TG 17:1_18:2_18:2

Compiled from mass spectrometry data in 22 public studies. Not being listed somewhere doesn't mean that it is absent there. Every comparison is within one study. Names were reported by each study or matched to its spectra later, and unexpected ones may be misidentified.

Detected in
- liver (Mus musculus)	4 studies
- MIA PaCa-2 cells (Homo sapiens)	2 studies
- blood plasma (Mus musculus)	2 studies
- blood plasma (Rattus norvegicus)	2 studies
- dried blood spots (Homo sapiens)	1 study
- blood serum (Homo sapiens)	1 study
- blood plasma (Homo sapiens)	1 study
- bone (Homo sapiens)	1 study
- PANC-1 cells (Homo sapiens)	1 study
- white adipose tissue (Homo sapiens)	1 study
- brown adipose tissue (Mus musculus)	1 study
- kidney (Mus musculus)	1 study
- skeletal muscle (Mus musculus)	1 study
- small intestine (Mus musculus)	1 study
- testis (Mus musculus)	1 study
- hippocampus (Mus musculus)	1 study
- medulla (Mus musculus)	1 study
- olfactory bulb (Mus musculus)	1 study
- pons (Mus musculus)	1 study
- retina (Mus musculus)	1 study
- blood serum (Mus musculus)	1 study
- blood serum (Mus musculus with Toxoplasma gondii)	1 study
- adipose tissue (Mus musculus)	1 study
- inguinal adipose tissue (Mus musculus)	1 study
- perigonadal adipose tissue (Mus musculus)	1 study
- heart (Mus musculus)	1 study
- liver tumor (Mus musculus)	1 study
- perigonadal white adipose tissue (Mus musculus)	1 study
- blood serum (Rattus norvegicus)	1 study
- gastrocnemius muscle (Rattus norvegicus)	1 study
- heart (Rattus norvegicus)	1 study
- kidney (Rattus norvegicus)	1 study
- lung (Rattus norvegicus)	1 study
- liver (Rattus norvegicus)	1 study

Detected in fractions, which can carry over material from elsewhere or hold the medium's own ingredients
- heart, mitochondria (Mus musculus)	1 study
- skeletal muscle, mitochondria (Mus musculus)	1 study

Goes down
- plasma of female mice with experimental autoimmune encephalomyelitis | lauric acid-rich diet vs normal chow, both with vehicle | 5.4-fold (n=9)
- heart of adult male F344 rats | 8 weeks of endurance training vs sedentary control | 2-fold (n=5)